## Staphylococcus aureus SAOUHSC_01138 – Uncharacterized N-acetyltransferase SAOUHSC_01138

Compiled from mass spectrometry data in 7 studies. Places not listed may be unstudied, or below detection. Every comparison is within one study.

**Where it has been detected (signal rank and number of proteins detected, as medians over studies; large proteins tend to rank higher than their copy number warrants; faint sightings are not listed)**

- cultured cells [rank 390 of 1500 (6 studies, 180 to 680)]

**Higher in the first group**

- monensin-resistant mutant 1 vs susceptible parent strain [Staphylococcus aureus USA300 JE2 strains grown in Mueller-Hinton broth]: 1.9-fold (n=2)
- monensin-resistant mutant 2 vs susceptible parent strain [Staphylococcus aureus USA300 JE2 strains grown in Mueller-Hinton broth]: 1.4-fold (n=2)
- monensin-resistant mutant 3 vs susceptible parent strain [Staphylococcus aureus USA300 JE2 strains grown in Mueller-Hinton broth]: 1.5-fold (n=2)
- monensin-resistant mutant 4 vs susceptible parent strain [Staphylococcus aureus USA300 JE2 strains grown in Mueller-Hinton broth]: 1.4-fold (n=2)